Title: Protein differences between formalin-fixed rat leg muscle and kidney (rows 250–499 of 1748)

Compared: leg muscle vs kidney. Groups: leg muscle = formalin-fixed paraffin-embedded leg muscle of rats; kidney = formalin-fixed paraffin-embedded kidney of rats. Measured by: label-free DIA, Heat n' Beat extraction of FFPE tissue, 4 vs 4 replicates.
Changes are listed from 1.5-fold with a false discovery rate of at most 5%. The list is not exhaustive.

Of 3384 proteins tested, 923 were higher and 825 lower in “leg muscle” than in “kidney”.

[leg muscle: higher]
Bag3: 15×; Microtubule-associated protein 1A (Map1a): 14×; Pgm1: 14×; Troponin C, skeletal muscle (Tnnc2): 14×; Aspn: 14×; Alanine aminotransferase 1 (Gpt): 13×; Collagen type V alpha 1 chain (Col5a1): 13×; Carnitine O-palmitoyltransferase 1, muscle isoform (Cpt1b): 13×; Laminin subunit alpha 2 (Lama2): 13×; Lumican (Lum): 13×; Pre-B-cell leukemia transcription factor-interacting protein 1 (Pbxip1): 13×; EH domain binding protein 1-like 1 (Ehbp1l1): 13×; Tenascin XB (Tnxb): 13×; Cullin-associated NEDD8-dissociated protein 2 (Cand2): 13×; La ribonucleoprotein 4B (Larp4b): 13×; Calcium/calmodulin-dependent protein kinase type II subunit gamma (Camk2g): 12×; Dermatopontin (Dpt): 12×; glyceraldehyde-3-phosphate dehydrogenase (phosphorylating) (Gapdhl6): 12×; Tropomodulin-1 (Tmod1): 12×.
Actin, gamma-enteric smooth muscle (Actg2): 11×; Cofilin 2 (Cfl2): 11×; YTH domain-containing protein 1 (Ythdc1): 11×; Caveolin-1 (Cav1): 11×; Phosphorylase b kinase gamma catalytic chain, skeletal muscle/heart isoform (Phkg1): 11×; Four and a half LIM domains protein 3 (Fhl3): 11×; Actin, beta-like 2 (Actbl2): 11×; Pyruvate kinase PKLR (Pklr): 11×; Plectin (Plec): 11×; Caveolae-associated protein 3 (Cavin3): 11×; ENSRNOG00000068792: 11×; Uncharacterized protein (ENSRNOG00000069878): 10×; Tropomyosin 1 (Tpm1): 10×; Coenzyme Q-binding protein COQ10 homolog B, mitochondrial (Coq10a): 10×; Epsin-1 (Epn1): 9.9×; Mitogen-activated protein kinase kinase kinase 20 (Map3k20): 9.8×; Glyceraldehyde-3-phosphate dehydrogenase, testis-specific (Gapdhs): 9.8×; GMP reductase (Gmpr): 9.7×; glyceraldehyde-3-phosphate dehydrogenase (phosphorylating) (AABR07025010.1): 9.6×.
Collagen type IV alpha 1 chain (Col4a1): 9.5×; Phosphatidylinositol 4-kinase alpha (Pi4ka): 9.5×; Voltage-gated monoatomic cation channel TMEM109 (Tmem109): 9.5×; Integrin subunit alpha D (Itgam): 9.3×; Dystrophin (Dmd): 9.1×; Fatty acid-binding protein, adipocyte (Fabp4): 9.1×; Cmya5: 9.1×; ENSRNOG00000069655: 9×; Pcolce protein (Pcolce): 9×; Beta-enolase (Eno3): 8.9×; ENSRNOG00000068856: 8.7×; Stromal interaction molecule 1 (Stim1): 8.6×; Periostin (Postn): 8.6×; Crystallin beta-gamma domain containing 3 (Crybg3): 8.5×; Protein kinase C and casein kinase substrate in neurons 3 (Pacsin3): 8.5×; ENSRNOG00000062762: 8.4×; ATP-dependent DNA helicase Q1 (Recql): 8.2×; Caveolae-associated protein 1 (Cavin1): 8.1×; Myomesin-1 (Myom1): 8.1×.
RCSD domain containing 1 (Rcsd1): 8.1×; Ccnk: 8×; Obscurin-like protein 1 (Obsl1): 8×; Tubulin polymerization-promoting protein (Tppp): 7.8×; Phosphatidylinositol 5-phosphate 4-kinase type-2 beta (Pip4k2b): 7.7×; Complement C4B (C4b): 7.7×; glyceraldehyde-3-phosphate dehydrogenase (phosphorylating) (Gapdh-ps17): 7.7×; Integrin subunit alpha 7 (Itga7): 7.6×; Atypical kinase COQ8A, mitochondrial (Coq8a): 7.6×; Periplakin (Ppl): 7.5×; Glyceraldehyde-3-phosphate dehydrogenase (LOC134480898): 7.4×; Synuclein, gamma (Sncg): 7.4×; procollagen-proline 4-dioxygenase (P4ha2): 7.4×; ENSRNOG00000065048: 7.4×; Dystrobrevin (Dtna): 7.3×; Glutaredoxin-1 (Glrx): 7.3×; Inhibitor of nuclear factor kappa-B kinase-interacting protein (Ikbip): 7.2×; Calponin-1 (Cnn1): 7.2×; Prolargin (Prelp): 7.2×.
Hormone-sensitive lipase (Lipe): 7.1×; WASP actin nucleation promoting factor (Was): 7.1×; Acid sphingomyelinase-like phosphodiesterase (Smpdl3b): 6.9×; Galectin-1 (Lgals1): 6.7×; Proteasome subunit alpha type (Psma7): 6.7×; peptidylprolyl isomerase (Fkbp10): 6.6×; Alpha-1-syntrophin (Snta1): 6.6×; Triosephosphate isomerase (Tpi1): 6.6×; YLP motif-containing protein 1 (Ylpm1): 6.5×; Glyceraldehyde-3-phosphate dehydrogenase (Gapdh): 6.5×; Epb42: 6.5×; Lnpk: 6.5×; Serine/threonine-protein phosphatase 2B catalytic subunit beta isoform (Ppp3cb): 6.4×; Calcium/calmodulin-dependent protein kinase II alpha (Camk2a): 6.4×; Core-binding factor subunit beta (Cbfb): 6.4×; Alpha-ketoglutarate-dependent dioxygenase alkB homolog 3 (Alkbh3): 6.3×; Spectrin beta chain (Sptb): 6.3×; Mono-ADP ribosylhydrolase 1 (Macrod1): 6.3×; SH3 domain-containing kinase-binding protein 1 (Sh3kbp1): 6.2×.
Atlastin GTPase 2 (Atl2): 6.2×; Cingulin (Cgn): 6.2×; Transforming, acidic coiled-coil containing protein 1 (Tacc1): 6.1×; Adenylosuccinate lyase (Adsl): 5.9×; ERI1 exoribonuclease family member 3 (Eri3): 5.9×; Ubiquitin carboxyl-terminal hydrolase 2 (Usp2): 5.9×; Coiled-coil domain containing 9B (Ccdc9b): 5.8×; Phosphoglucomutase 5 (Pgm5): 5.8×; ENSRNOG00000065234: 5.8×; Xaa-Arg dipeptidase (Pm20d2): 5.8×; Extracellular matrix protein 1 (Ecm1): 5.6×; Dysferlin (Dysf): 5.6×; Tropomyosin alpha-3 chain (Tpm3): 5.6×; EH domain-containing protein 2 (Ehd2): 5.6×; Nexilin (F actin binding protein) (Nexn): 5.6×; Echinoderm microtubule-associated protein-like 1 (Eml1): 5.6×; Cytochrome c oxidase subunit 1 (Mt-co1): 5.5×; G6pc1: 5.5×; phosphatidylinositol-3,5-bisphosphate 3-phosphatase (Mtmr1): 5.5×.
LIM and cysteine-rich domains protein 1 (Lmcd1): 5.4×; Mnda: 5.4×; Histone-lysine N-methyltransferase SETD7 (Setd7): 5.3×; Glycerol-3-phosphate dehydrogenase, mitochondrial (Gpd2): 5.3×; Obscurin, cytoskeletal calmodulin and titin-interacting RhoGEF (Obscn): 5.3×; [Pyruvate dehydrogenase [acetyl-transferring]]-phosphatase 1, mitochondrial (Pdp1): 5.3×; Glycerol-3-phosphate dehydrogenase [NAD(+)], cytoplasmic (Gpd1): 5.2×.

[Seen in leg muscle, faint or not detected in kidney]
Syncoilin, intermediate filament protein (Sync): 4/4 replicates; Neurofilament light polypeptide (Nefl): 4/4 replicates; Caveolin-2 (Cav2): 4/4 replicates; Hacd1: 4/4 replicates; Glycerophosphocholine phosphodiesterase GPCPD1 (Gpcpd1): 4/4 replicates; Solute carrier family 41 member (Slc41a3): 4/4 replicates; RING-type E3 ubiquitin transferase (Trim7): 4/4 replicates; Mitsugumin29 (Sypl2): 4/4 replicates.

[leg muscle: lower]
V-type proton ATPase catalytic subunit A (Atp6v1a): 9.7×; Glutamate dehydrogenase 1, mitochondrial (Glud1): 9.7×; Carbonic anhydrase 2 (Ca2): 9.6×; V-type proton ATPase subunit B, brain isoform (Atp6v1b2): 9.6×; DnaJ homolog subfamily A member 1 (Dnaja1): 9.3×; N-fatty-acyl-amino acid synthase/hydrolase PM20D1 (Pm20d1): 9.3×; Membrane-associated progesterone receptor component 1 (Pgrmc1): 9.3×; L-xylulose reductase (Dcxr): 9.2×; Sodium/potassium-transporting ATPase subunit beta-1 (Atp1b1): 9.1×; Atp6v1h: 9.1×; Sideroflexin-1 (Sfxn1): 8.8×; Glutathione reductase (Gsr): 8.7×; Cytosolic non-specific dipeptidase (Cndp2): 8.6×; 5-formyltetrahydrofolate cyclo-ligase (Mthfs): 8.6×; Hydroxyacylglutathione hydrolase, mitochondrial (Hagh): 8.6×; Sushi domain containing 2 (Susd2): 8.4×; Glutaryl-CoA dehydrogenase, mitochondrial (Gcdh): 8.3×; UDP-N-acetylhexosamine pyrophosphorylase-like protein 1 (Uap1l1): 8.1×; Argininosuccinate lyase (Asl): 8.1×; Dehydrogenase/reductase SDR family member 6 (Bdh2): 7.8×; Omega-amidase NIT2 (Nit2): 7.8×; Retinoid-inducible serine carboxypeptidase (Scpep1): 7.7×; Isoamyl acetate-hydrolyzing esterase 1 homolog (Iah1): 7.6×; Brain abundant, membrane attached signal protein 1 (Basp1): 7.5×; Disabled homolog 2 (Dab2): 7.5×; V-type proton ATPase subunit E 1 (Atp6v1e1): 7.4×; Succinate--CoA ligase [GDP-forming] subunit beta, mitochondrial (Suclg2): 7.4×.
Phosphatidylinositol 5-phosphate 4-kinase type-2 gamma (Pip4k2c): 7.4×; Maleylacetoacetate isomerase (Gstz1): 7.3×; Thiosulfate sulfurtransferase (Tst): 7.3×; Chloride intracellular channel protein 1 (Clic1): 7.3×; Arylsulfatase B (Arsb): 7.3×; Histidine triad nucleotide binding protein 2 (Hint2): 7.2×; Pyridoxine-5'-phosphate oxidase (Pnpo): 7×; Aspartoacylase (Aspa): 7×; Sialidase-1 (Neu1): 7×; Succinyl-CoA:3-ketoacid coenzyme A transferase 1, mitochondrial (Oxct1): 7×; Ciliary rootlet coiled-coil, rootletin (Crocc): 7×; Peroxisomal acyl-coenzyme A oxidase 1 (Acox1): 6.8×; Isocitrate dehydrogenase [NADP] cytoplasmic (Idh1): 6.7×; Glutathione S-transferase P (Gstp1): 6.7×; Peroxisomal trans-2-enoyl-CoA reductase (Pecr): 6.7×; Pro-cathepsin H (Ctsh): 6.7×; S-methylmethionine--homocysteine S-methyltransferase BHMT2 (Bhmt2): 6.7×; 5-oxoprolinase (ATP-hydrolysing) (Oplah): 6.5×; 2,4-dienoyl-CoA reductase [(3E)-enoyl-CoA-producing], mitochondrial (Decr1): 6.5×; Oxaloacetate tautomerase FAHD2A, mitochondrial (Fahd2a): 6.5×; Alpha-galactosidase (Gla): 6.5×; DnaJ heat shock protein family (Hsp40) member C13 (Dnajc13): 6.4×; Alpha-2-macroglobulin receptor-associated protein (Lrpap1): 6.3×; Ugt1a6: 6.3×; VPS26 endosomal protein sorting factor C (Vps26c): 6.3×; Enoyl CoA hydratase domain containing 2 (Echdc2): 6.3×; FAT atypical cadherin 1 (Fat1): 6.2×.
Serine hydroxymethyltransferase (Shmt2): 6.1×; Glutaminase liver isoform, mitochondrial (Gls2): 6.1×; Phosphoserine phosphatase (Psph): 6×; Epoxide hydrolase 1 (Ephx1): 6×; L-fucose mutarotase (Fuom): 5.9×; Glutamine amidotransferase-like class 1 domain-containing protein 1 (Gatd1): 5.7×; Isoaspartyl peptidase/L-asparaginase (Asrgl1): 5.7×; 1,5-anhydro-D-fructose reductase (Akr1e2): 5.7×; Thiopurine S-methyltransferase (Tpmt): 5.7×; Mitochondrial amidoxime reducing component 2 (Mtarc2): 5.6×; Sphingosine-1-phosphate phosphatase 1 (Sgpp1): 5.6×; Clathrin light chain A (Clta): 5.6×; Endoribonuclease LACTB2 (Lactb2): 5.5×; Transketolase (Tkt): 5.5×; Hemoglobin alpha, adult chain 3 (Hba-a3): 5.4×; Heat shock 70 kDa protein 12A (Hspa12a): 5.3×; Cadherin-1 (Cdh1): 5.3×; Cyclin Y (Ccny): 5.3×; Macrophage migration inhibitory factor (Mif): 5.3×; L3hypdh: 5.3×; V-type proton ATPase subunit (Atp6v0d1): 5.3×; Propionate--CoA ligase (Acss2): 5.2×; Phytanoyl-CoA dioxygenase, peroxisomal (Phyh): 5.2×; Podocalyxin (Podxl): 5.2×; Medium-chain acyl-CoA ligase ACSF2, mitochondrial (Acsf2): 5.2×; 60 kDa heat shock protein, mitochondrial (Hspd1): 5.2×; Procathepsin L (Ctsl): 5.1×.
Propionyl-CoA carboxylase beta chain, mitochondrial (Pccb): 5.1×; Cysteine and glycine-rich protein 2 (Csrp2): 5.1×; GrpE protein homolog 1, mitochondrial (Grpel1): 5.1×; Beta-galactosidase (Glb1): 5×; Methylcrotonoyl-CoA carboxylase beta chain, mitochondrial (Mccc2): 5×; 3-oxoacyl-[acyl-carrier-protein] reductase (Cbr4): 5×; Methylcrotonoyl-CoA carboxylase subunit alpha, mitochondrial (Mccc1): 5×; Glutamine synthetase (Glul): 4.9×; 10 kDa heat shock protein, mitochondrial (Hspe1): 4.9×; Cysteine desulfurase (Nfs1): 4.9×; hexokinase (Hk1): 4.8×; Tex264: 4.8×; Scaffold attachment factor B2 (Safb2): 4.8×; Bifunctional epoxide hydrolase 2 (Ephx2): 4.8×; Chloride intracellular channel protein (Clic4): 4.7×; N-acetylglucosamine-6-sulfatase (Gns): 4.7×; Nucleoside diphosphate kinase (Nme3): 4.7×; Adenylate kinase 2, mitochondrial (Ak2): 4.7×; Cytochrome b5 type B (Cyb5b): 4.6×; Inpp1: 4.6×; Acad10: 4.6×; Superoxide dismutase [Cu-Zn] (Sod1): 4.6×; Sorting nexin 12 (Snx12): 4.6×; Hydroxymethylglutaryl-CoA lyase, mitochondrial (Hmgcl): 4.5×; Peptidyl-prolyl cis-trans isomerase (Ppic): 4.5×; Adipocyte plasma membrane-associated protein (Apmap): 4.5×; V-type proton ATPase subunit C 1 (Atp6v1c1): 4.5×.
Sept4 protein (Septin4): 4.5×; D-3-phosphoglycerate dehydrogenase (Phgdh): 4.5×; Putative hydroxypyruvate isomerase (Hyi): 4.5×; Aldh9a1: 4.5×; Kinesin light chain 4 (Klc4): 4.5×; Protein kinase C and casein kinase substrate in neurons 2 (Pacsin2): 4.5×; Serine hydroxymethyltransferase (Shmt1): 4.5×; Aconitase 1 (Aco1): 4.4×; Deoxyribose-phosphate aldolase (Dera): 4.3×; 15-oxoprostaglandin 13-reductase (Ptgr3): 4.3×; Cystatin-C (Cst3): 4.3×; Col12a1: 4.3×; D-2-hydroxyglutarate dehydrogenase, mitochondrial (D2hgdh): 4.3×.